# VPS37-2 (Vacuolar protein-sorting-associated protein 37 homolog 2), Arabidopsis thaliana

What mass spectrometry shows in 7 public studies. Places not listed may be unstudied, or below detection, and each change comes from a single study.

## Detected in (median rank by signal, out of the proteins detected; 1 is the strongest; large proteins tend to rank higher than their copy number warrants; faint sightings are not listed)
- whole plant [no. 3200 of 10000 (1 study)]
- root [no. 3500 of 6100 (2 studies, 3100 to 4000)]

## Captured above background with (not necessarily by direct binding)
- CASP1-TurboID vs cytosolic TurboID — streptavidin pull-downs from roots of Arabidopsis thaliana seedlings fed biotin — quantified only in CASP1-TurboID (n=3)
- CASP1-TurboID vs plasma membrane TurboID (SYP122) — streptavidin pull-downs from roots of Arabidopsis thaliana seedlings fed biotin — quantified only in CASP1-TurboID (n=3)
- GBPL3-TurboID-3HA pull-down vs wild-type control pull-down — streptavidin pull-downs from biotin-treated 7-day-old Arabidopsis thaliana seedlings — quantified only in GBPL3 bait (n=2)
- GFP-FREE1 pull-down vs GFP alone — anti-GFP pull-downs from Arabidopsis thaliana seedlings — quantified only in GFP-FREE1 (n=3)
- PNET1-TurboID pull-down vs wild type — streptavidin pull-downs of biotinylated proteins from 4-day-old Arabidopsis thaliana seedlings — quantified only in PNET1-TurboID (n=2)